**ACAA1 (Acetyl-CoA acyltransferase 1), Canis lupus**

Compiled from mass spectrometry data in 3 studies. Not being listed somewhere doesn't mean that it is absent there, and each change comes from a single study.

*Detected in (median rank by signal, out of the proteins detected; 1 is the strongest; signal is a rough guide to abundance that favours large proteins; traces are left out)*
- mammary tumor [#950 of 2000 (1 study)]
- endothelial colony-forming cells [#2400 of 7200 (1 study)]

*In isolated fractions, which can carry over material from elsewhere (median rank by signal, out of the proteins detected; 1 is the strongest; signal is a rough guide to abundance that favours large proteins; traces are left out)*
- duodenum, mucus [#560 of 3300 (1 study)]
- jejunum, mucus [#610 of 3500 (1 study)]
- distal colon, mucus [#630 of 3600 (1 study)]
- ileum, mucus [#690 of 3100 (1 study)]
- proximal colon, mucus [#830 of 3200 (1 study)]